pbxip1b, Pre-B-cell leukemia homeobox interacting protein 1b isoform X3 in Danio rerio

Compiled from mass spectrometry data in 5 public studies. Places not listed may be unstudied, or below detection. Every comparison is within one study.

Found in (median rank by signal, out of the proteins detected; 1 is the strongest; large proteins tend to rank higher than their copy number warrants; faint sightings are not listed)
atrium | rank 760 of 5300 (1 study)
ventricle | rank 1000 of 5000 (1 study)
larval trunk | rank 1500 of 5700 (1 study)
embryo | rank 1400 of 3800 (1 study)
PAC2 cells | rank 1900 of 6400 (1 study)
liver | rank 3700 of 5200 (1 study)